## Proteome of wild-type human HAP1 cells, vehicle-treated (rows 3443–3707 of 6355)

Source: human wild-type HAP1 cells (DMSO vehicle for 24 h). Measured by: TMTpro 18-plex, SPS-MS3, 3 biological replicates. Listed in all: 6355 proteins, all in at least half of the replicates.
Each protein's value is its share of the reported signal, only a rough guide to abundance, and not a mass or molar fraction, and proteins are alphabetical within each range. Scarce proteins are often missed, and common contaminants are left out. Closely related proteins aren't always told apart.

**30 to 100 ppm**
• ABCC4 – ATP-binding cassette sub-family C member 4 [O15439]
• ABHD14B – Putative protein-lysine deacylase ABHD14B [Q96IU4]
• ADPRS – ADP-ribosylhydrolase ARH3 [Q9NX46]
• AFF4 – AF4/FMR2 family member 4 [Q9UHB7]
• AFG1L – AFG1-like ATPase [Q8WV93]
• APAF1 – Apoptotic protease-activating factor 1 [O14727]
• ARHGAP5 – Rho GTPase-activating protein 5 [Q13017]
• ARHGEF10 – Rho guanine nucleotide exchange factor 10 [O15013]
• ARHGEF12 – Rho guanine nucleotide exchange factor 12 [Q9NZN5]
• ARID3A – AT-rich interactive domain-containing protein 3A [Q99856]
• ARL6IP5 – PRA1 family protein 3 [O75915]
• ASCC2 – Activating signal cointegrator 1 complex subunit 2 [Q9H1I8]
• ATP1A3 – Sodium/potassium-transporting ATPase subunit alpha-3 [P13637]
• ATP5F1D – ATP synthase F(1) complex subunit delta, mitochondrial [P30049]
• ATP5MF – ATP synthase F(0) complex subunit f, mitochondrial [P56134]
• ATP6AP2 – Renin receptor [O75787]
• ATRX – Transcriptional regulator ATRX [P46100]
• BABAM1 – BRISC and BRCA1-A complex member 1 [Q9NWV8]
• BACC1 – BPTF-associated chromatin complex component 1 [Q8IXM2]
• BCL2L13 – Bcl-2-like protein 13 [Q9BXK5]
• BRCC3 – Lys-63-specific deubiquitinase BRCC36 [P46736]
• BRD8 – Bromodomain-containing protein 8 [Q9H0E9]
• C12orf57 – Protein C10 [Q99622]
• C15orf39 – Uncharacterized protein C15orf39 [Q6ZRI6]
• C8orf33 – UPF0488 protein C8orf33 [Q9H7E9]
• CACNA2D2 – Voltage-dependent calcium channel subunit alpha-2/delta-2 [Q9NY47]
• CACUL1 – CDK2-associated and cullin domain-containing protein 1 [Q86Y37]
• CAMK2D – Calcium/calmodulin-dependent protein kinase type II subunit delta [Q13557]
• CBX8 – Chromobox protein homolog 8 [Q9HC52]
• CCDC43 – Coiled-coil domain-containing protein 43 [Q96MW1]
• CCDC9 – Coiled-coil domain-containing protein 9 [Q9Y3X0]
• CD59 – CD59 glycoprotein [P13987]
• CDC42EP1 – Cdc42 effector protein 1 [Q00587]
• CDC7 – Cell division cycle 7-related protein kinase [O00311]
• CDK11B – Cyclin-dependent kinase 11B [P21127]
• CDK5RAP2 – CDK5 regulatory subunit-associated protein 2 [Q96SN8]
• CECR2 – Chromatin remodeling regulator CECR2 [Q9BXF3]
• CEP350 – Centrosome-associated protein 350 [Q5VT06]
• CEP41 – Centrosomal protein of 41 kDa [Q9BYV8]
• CEP43 – Centrosomal protein 43 [O95684]
• CEP97 – Centrosomal protein of 97 kDa [Q8IW35]
• CFAP36 – Cilia- and flagella-associated protein 36 [Q96G28]
• CHRAC1 – Chromatin accessibility complex protein 1 [Q9NRG0]
• CHTF18 – Chromosome transmission fidelity protein 18 homolog [Q8WVB6]
• CNOT7 – CCR4-NOT transcription complex subunit 7 [Q9UIV1]
• COL6A1 – Collagen alpha-1(VI) chain [P12109]
• COMMD8 – COMM domain-containing protein 8 [Q9NX08]
• COPS7A – COP9 signalosome complex subunit 7a [Q9UBW8]
• COPS7B – COP9 signalosome complex subunit 7b [Q9H9Q2]
• COQ5 – 2-methoxy-6-polyprenyl-1,4-benzoquinol methylase, mitochondrial [Q5HYK3]
• CTTNBP2NL – CTTNBP2 N-terminal-like protein [Q9P2B4]
• CUEDC2 – CUE domain-containing protein 2 [Q9H467]
• CYC1 – Cytochrome c1, heme protein, mitochondrial [P08574]
• CYP2S1 – Cytochrome P450 2S1 [Q96SQ9]
• DAGLB – Diacylglycerol lipase-beta [Q8NCG7]
• DDB2 – DNA damage-binding protein 2 [Q92466]
• DHODH – Dihydroorotate dehydrogenase (quinone), mitochondrial [Q02127]
• DHRS4 – Dehydrogenase/reductase SDR family member 4 [Q9BTZ2]
• DHX33 – ATP-dependent RNA helicase DHX33 [Q9H6R0]
• DMAP1 – DNA methyltransferase 1-associated protein 1 [Q9NPF5]
• DNAAF10 – Dynein axonemal assembly factor 10 [Q96MX6]
• DNAJB6 – DnaJ homolog subfamily B member 6 [O75190]
• DNAJC21 – DnaJ homolog subfamily C member 21 [Q5F1R6]
• DNPH1 – 5-hydroxymethyl-dUMP N-hydrolase [O43598]
• ECD – Protein ecdysoneless homolog [O95905]
• EGLN1 – Egl nine homolog 1 [Q9GZT9]
• ELMO2 – Engulfment and cell motility protein 2 [Q96JJ3]
• EMC3 – ER membrane protein complex subunit 3 [Q9P0I2]
• EMC4 – ER membrane protein complex subunit 4 [Q5J8M3]
• EP300 – Histone acetyltransferase p300 [Q09472]
• ERAP1 – Endoplasmic reticulum aminopeptidase 1 [Q9NZ08]
• EXOSC1 – Exosome complex component CSL4 [Q9Y3B2]
• FAM107B – Protein FAM107B [Q9H098]
• FARS2 – Phenylalanine--tRNA ligase, mitochondrial [O95363]
• FASTKD1 – FAST kinase domain-containing protein 1, mitochondrial [Q53R41]
• FBXO21 – F-box only protein 21 [O94952]
• FN3KRP – Ketosamine-3-kinase [Q9HA64]
• FNBP1L – Formin-binding protein 1-like [Q5T0N5]
• FOXK2 – Forkhead box protein K2 [Q01167]
• FRA10AC1 – Protein FRA10AC1 [Q70Z53]
• FSAF1 – 40S small subunit processome assembly factor 1 [Q8NDD1]
• FTSJ1 – tRNA (cytidine(32)/guanosine(34)-2'-O)-methyltransferase [Q9UET6]
• GABPA – GA-binding protein alpha chain [Q06546]
• GABPB1 – GA-binding protein subunit beta-1 [Q06547]
• GATB – Glutamyl-tRNA(Gln) amidotransferase subunit B, mitochondrial [O75879]
• GGA2 – ADP-ribosylation factor-binding protein GGA2 [Q9UJY4]
• GGPS1 – Geranylgeranyl pyrophosphate synthase [O95749]
• GINS2 – DNA replication complex GINS protein PSF2 [Q9Y248]
• GLB1L2 – Beta-galactosidase-1-like protein 2 [Q8IW92]
• GLE1 – mRNA export factor GLE1 [Q53GS7]
• GLRX5 – Glutaredoxin-related protein 5, mitochondrial [Q86SX6]
• GLUL – Glutamine synthetase [P15104]
• GNAI3 – Guanine nucleotide-binding protein G(i) subunit alpha-3 [P08754]
• GNB4 – Guanine nucleotide-binding protein subunit beta-4 [Q9HAV0]
• GNG12 – Guanine nucleotide-binding protein G(I)/G(S)/G(O) subunit gamma-12 [Q9UBI6]
• GPALPP1 – GPALPP motifs-containing protein 1 [Q8IXQ4]
• GPATCH1 – G patch domain-containing protein 1 [Q9BRR8]
• GRIPAP1 – GRIP1-associated protein 1 [Q4V328]
• GSTZ1 – Maleylacetoacetate isomerase [O43708]
• GTF2H3 – General transcription factor IIH subunit 3 [Q13889]
• GTSE1 – G2 and S phase-expressed protein 1 [Q9NYZ3]
• GUK1 – Guanylate kinase [Q16774]
• HAUS3 – HAUS augmin-like complex subunit 3 [Q68CZ6]
• HAX1 – HCLS1-associated protein X-1 [O00165]
• HEATR5A – HEAT repeat-containing protein 5A [Q86XA9]
• HS2ST1 – Heparan sulfate 2-O-sulfotransferase 1 [Q7LGA3]
• HSP90AB4P – Putative heat shock protein HSP 90-beta 4 [Q58FF6]
• HTRA2 – Serine protease HTRA2, mitochondrial [O43464]
• INF2 – Inverted formin-2 [Q27J81]
• INPP5F – Phosphatidylinositide phosphatase SAC2 [Q9Y2H2]
• ISG20L2 – Interferon-stimulated 20 kDa exonuclease-like 2 [Q9H9L3]
• ITPK1 – Inositol-tetrakisphosphate 1-kinase [Q13572]
• KANK1 – KN motif and ankyrin repeat domain-containing protein 1 [Q14678]
• KCTD15 – BTB/POZ domain-containing protein KCTD15 [Q96SI1]
• KDM6A – Lysine-specific demethylase 6A [O15550]
• KIAA1143 – Uncharacterized protein KIAA1143 [Q96AT1]
• KMT2C – Histone-lysine N-methyltransferase 2C [Q8NEZ4]
• LACTB – Serine beta-lactamase-like protein LACTB, mitochondrial [P83111]
• LNPK – Endoplasmic reticulum junction formation protein lunapark [Q9C0E8]
• LPCAT3 – Lysophospholipid acyltransferase 5 [Q6P1A2]
• LRP1 – Prolow-density lipoprotein receptor-related protein 1 [Q07954]
• LSM8 – U6 snRNA-associated Sm-like protein LSm8 [O95777]
• LSR – Lipolysis-stimulated lipoprotein receptor [Q86X29]
• LYPLAL1 – Lysophospholipase-like protein 1 [Q5VWZ2]
• MAP2K4 – Dual specificity mitogen-activated protein kinase kinase 4 [P45985]
• MAP4K5 – Mitogen-activated protein kinase kinase kinase kinase 5 [Q9Y4K4]
• MARK3 – MAP/microtubule affinity-regulating kinase 3 [P27448]
• MCU – Calcium uniporter protein, mitochondrial [Q8NE86]
• MED8 – Mediator of RNA polymerase II transcription subunit 8 [Q96G25]
• MID1IP1 – Mid1-interacting protein 1 [Q9NPA3]
• MIF4GD – MIF4G domain-containing protein [A9UHW6]
• MLST8 – Target of rapamycin complex subunit LST8 [Q9BVC4]
• MRPL13 – Large ribosomal subunit protein uL13m [Q9BYD1]
• MRPL17 – Large ribosomal subunit protein bL17m [Q9NRX2]
• MRPL27 – Large ribosomal subunit protein bL27m [Q9P0M9]
• MRPL28 – Large ribosomal subunit protein bL28m [Q13084]
• MRPL49 – Large ribosomal subunit protein mL49 [Q13405]
• MRPL58 – Large ribosomal subunit protein mL62 [Q14197]
• MRPS24 – Small ribosomal subunit protein uS3m [Q96EL2]
• MTCL2 – Microtubule cross-linking factor 2 [O94964]
• MTMR2 – Phosphatidylinositol-3,5-bisphosphate 3-phosphatase MTMR2 [Q13614]
• MYD88 – Myeloid differentiation primary response protein MyD88 [Q99836]
• NAP1L5 – Nucleosome assembly protein 1-like 5 [Q96NT1]
• NCBP2 – Nuclear cap-binding protein subunit 2 [P52298]
• NDUFA12 – NADH dehydrogenase [ubiquinone] 1 alpha subcomplex subunit 12 [Q9UI09]
• NDUFB9 – NADH dehydrogenase [ubiquinone] 1 beta subcomplex subunit 9 [Q9Y6M9]
• NEDD1 – Protein NEDD1 [Q8NHV4]
• NEPRO – Nucleolus and neural progenitor protein [Q6NW34]
• NFIC – Nuclear factor 1 C-type [P08651]
• NIPSNAP3A – Protein NipSnap homolog 3A [Q9UFN0]
• NOPCHAP1 – NOP protein chaperone 1 [Q8N5I9]
• NSMCE4A – Non-structural maintenance of chromosomes element 4 homolog A [Q9NXX6]
• NT5DC3 – 5'-nucleotidase domain-containing protein 3 [Q86UY8]
• OS9 – Protein OS-9 [Q13438]
• OSBPL9 – Oxysterol-binding protein-related protein 9 [Q96SU4]
• OSTF1 – Osteoclast-stimulating factor 1 [Q92882]
• OTUD6B – Deubiquitinase OTUD6B [Q8N6M0]
• P3H3 – Prolyl 3-hydroxylase 3 [Q8IVL6]
• PAAF1 – Proteasomal ATPase-associated factor 1 [Q9BRP4]
• PARG – Poly(ADP-ribose) glycohydrolase [Q86W56]
• PATZ1 – POZ-, AT hook-, and zinc finger-containing protein 1 [Q9HBE1]
• PCLAF – PCNA-associated factor [Q15004]
• PDCL – Phosducin-like protein [Q13371]
• PEF1 – Peflin [Q9UBV8]
• PFDN4 – Prefoldin subunit 4 [Q9NQP4]
• PHAX – Phosphorylated adapter RNA export protein [Q9H814]
• PHF10 – PHD finger protein 10 [Q8WUB8]
• PIGS – GPI-anchor transamidase component PIGS [Q96S52]
• PKMYT1 – Membrane-associated tyrosine- and threonine-specific cdc2-inhibitory kinase [Q99640]
• PLCH1 – 1-phosphatidylinositol 4,5-bisphosphate phosphodiesterase eta-1 [Q4KWH8]
• PLOD2 – Procollagen-lysine,2-oxoglutarate 5-dioxygenase 2 [O00469]
• POLE3 – DNA polymerase epsilon subunit 3 [Q9NRF9]
• POLE4 – DNA polymerase epsilon subunit 4 [Q9NR33]
• POM121/POM121C – Nuclear envelope pore membrane protein POM 121 [Q96HA1]
• POU5F1/POU5F1B – POU domain, class 5, transcription factor 1 [Q01860]
• PPIL3 – Peptidyl-prolyl cis-trans isomerase-like 3 [Q9H2H8]
• PPM1A – Protein phosphatase 1A [P35813]
• PPP1CB – Serine/threonine-protein phosphatase PP1-beta catalytic subunit [P62140]
• PRMT7 – Protein arginine N-methyltransferase 7 [Q9NVM4]
• PSMF1 – Proteasome inhibitor PI31 subunit [Q92530]
• PWWP4 – Putative PWWP domain-containing DNA repair factor 4 [A0A494C071]
• PXN – Paxillin [P49023]
• RAB3D – Ras-related protein Rab-3D [O95716]
• RABGGTB – Geranylgeranyl transferase type-2 subunit beta [P53611]
• RALGAPA1 – Ral GTPase-activating protein subunit alpha-1 [Q6GYQ0]
• RAP1A – Ras-related protein Rap-1A [P62834]
• RBM3 – RNA-binding protein 3 [P98179]
• RBM7 – RNA-binding protein 7 [Q9Y580]
• RECQL5 – ATP-dependent DNA helicase Q5 [O94762]
• RFK – Riboflavin kinase [Q969G6]
• RIOK2 – Serine/threonine-protein kinase RIO2 [Q9BVS4]
• RNASEH2C – Ribonuclease H2 subunit C [Q8TDP1]
• RNF114 – E3 ubiquitin-protein ligase RNF114 [Q9Y508]
• ROBO1 – Roundabout homolog 1 [Q9Y6N7]
• RPE – Ribulose-phosphate 3-epimerase [Q96AT9]
• RPP25 – Ribonuclease P protein subunit p25 [Q9BUL9]
• RPP38 – Ribonuclease P protein subunit p38 [P78345]
• RPS27A – Ubiquitin-ribosomal protein eS31 fusion protein [P62979]
• RWDD1 – RWD domain-containing protein 1 [Q9H446]
• SAMD1 – Sterile alpha motif domain-containing protein 1 [Q6SPF0]
• SASS6 – Spindle assembly abnormal protein 6 homolog [Q6UVJ0]
• SGPL1 – Sphingosine-1-phosphate lyase 1 [O95470]
• SH3BP4 – SH3 domain-binding protein 4 [Q9P0V3]
• SH3GLB2 – Endophilin-B2 [Q9NR46]
• SIL1 – Nucleotide exchange factor SIL1 [Q9H173]
• SKA1 – SKA complex subunit 1 [Q96BD8]
• SKP2 – S-phase kinase-associated protein 2 [Q13309]
• SLBP – Histone RNA hairpin-binding protein [Q14493]
• SLC19A1 – Reduced folate transporter [P41440]
• SLC25A15 – Mitochondrial ornithine transporter 1 [Q9Y619]
• SLC25A22 – Mitochondrial glutamate carrier 1 [Q9H936]
• SLC27A4 – Long-chain fatty acid transport protein 4 [Q6P1M0]
• SLC5A6 – Sodium-dependent multivitamin transporter [Q9Y289]
• SMYD3 – Histone-lysine N-methyltransferase SMYD3 [Q9H7B4]
• SNF8 – Vacuolar-sorting protein SNF8 [Q96H20]
• SNRPC – U1 small nuclear ribonucleoprotein C [P09234]
• SNUPN – Snurportin-1 [O95149]
• SNX3 – Sorting nexin-3 [O60493]
• SNX9 – Sorting nexin-9 [Q9Y5X1]
• SPINDOC – Spindlin interactor and repressor of chromatin-binding protein [Q9BUA3]
• SSR3 – Translocon-associated protein subunit gamma [Q9UNL2]
• STIM1 – Stromal interaction molecule 1 [Q13586]
• SURF1 – Surfeit locus protein 1 [Q15526]
• TACC2 – Transforming acidic coiled-coil-containing protein 2 [O95359]
• TANC1 – Protein TANC1 [Q9C0D5]
• TAOK1 – Serine/threonine-protein kinase TAO1 [Q7L7X3]
• TBC1D10B – TBC1 domain family member 10B [Q4KMP7]
• TEX264 – Testis-expressed protein 264 [Q9Y6I9]
• TFAP4 – Transcription factor AP-4 [Q01664]
• THEM6 – Protein THEM6 [Q8WUY1]
• TIMM10 – Mitochondrial import inner membrane translocase subunit Tim10 [P62072]
• TMED8 – Protein TMED8 [Q6PL24]
• TMEM126A – Transmembrane protein 126A [Q9H061]
• TMEM201 – Transmembrane protein 201 [Q5SNT2]
• TMEM70 – Transmembrane protein 70, mitochondrial [Q9BUB7]
• TP53BP2 – Apoptosis-stimulating of p53 protein 2 [Q13625]
• TP53RK – EKC/KEOPS complex subunit TP53RK [Q96S44]
• TRIM27 – Zinc finger protein RFP [P14373]
• TRPS1 – Zinc finger transcription factor Trps1 [Q9UHF7]
• TSR3 – 18S rRNA aminocarboxypropyltransferase [Q9UJK0]
• TUT1 – Speckle targeted PIP5K1A-regulated poly(A) polymerase [Q9H6E5]
• UBAC1 – Ubiquitin-associated domain-containing protein 1 [Q9BSL1]
• UBE2G1 – Ubiquitin-conjugating enzyme E2 G1 [P62253]
• UBE3C – Ubiquitin-protein ligase E3C [Q15386]
• UBXN4 – UBX domain-containing protein 4 [Q92575]
• UFSP2 – Ufm1-specific protease 2 [Q9NUQ7]
• UNC13B – Protein unc-13 homolog B [O14795]
• UQCRQ – Cytochrome b-c1 complex subunit 8 [O14949]
• USP28 – Ubiquitin carboxyl-terminal hydrolase 28 [Q96RU2]
• USP3 – Ubiquitin carboxyl-terminal hydrolase 3 [Q9Y6I4]
• VPS13A – Intermembrane lipid transfer protein VPS13A [Q96RL7]
• VPS18 – Vacuolar protein sorting-associated protein 18 homolog [Q9P253]
• VPS37B – Vacuolar protein sorting-associated protein 37B [Q9H9H4]
• VPS52 – Vacuolar protein sorting-associated protein 52 homolog [Q8N1B4]
• WDR45B – WD repeat domain phosphoinositide-interacting protein 3 [Q5MNZ6]
• WDR73 – Integrator complex assembly factor WDR73 [Q6P4I2]
• WDR76 – WD repeat-containing protein 76 [Q9H967]
• WLS – Protein wntless homolog [Q5T9L3]
• ZFAND1 – AN1-type zinc finger protein 1 [Q8TCF1]
• ZFAND5 – AN1-type zinc finger protein 5 [O76080]
• ZNF22 – Zinc finger protein 22 [P17026]
• ZNF330 – Zinc finger protein 330 [Q9Y3S2]
• ZNF346 – Zinc finger protein 346 [Q9UL40]
• ZNF451 – E3 SUMO-protein ligase ZNF451 [Q9Y4E5]
• ZNF787 – Zinc finger protein 787 [Q6DD87]